## Oryza sativa TPI (Triosephosphate isomerase, cytosolic)

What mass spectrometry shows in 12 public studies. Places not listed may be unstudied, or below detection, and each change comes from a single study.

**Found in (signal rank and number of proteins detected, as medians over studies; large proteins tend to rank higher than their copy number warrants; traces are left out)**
leaf (Oryza sativa with Magnaporthe oryzae); no. 11 of 2300 (1 study)
cultured cells; no. 12 of 1900 (1 study)
shoot; no. 39 of 4300 (1 study)
shoot (Oryza sativa with Rhizoctonia solani); no. 43 of 4300 (1 study)
seedling; no. 51 of 4200 (1 study)
leaf; no. 79 of 2900 (7 studies, 15 to 340)
leaf (Oryza sativa with Schizotetranychus oryzae); no. 47 of 510 (1 study)
anther; no. 280 of 1700 (1 study)

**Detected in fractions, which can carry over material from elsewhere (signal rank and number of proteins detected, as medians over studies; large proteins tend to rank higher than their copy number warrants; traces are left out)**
shoot, extracellular vesicles; no. 210 of 3900 (1 study)
shoot, extracellular vesicles (Oryza sativa with Rhizoctonia solani); no. 230 of 3300 (1 study)
etiolated seedling, plasma membrane; no. 180 of 1500 (1 study)
leaf, plasma membrane; no. 260 of 2000 (1 study)
leaf sheath, plasma membrane; no. 320 of 1900 (1 study)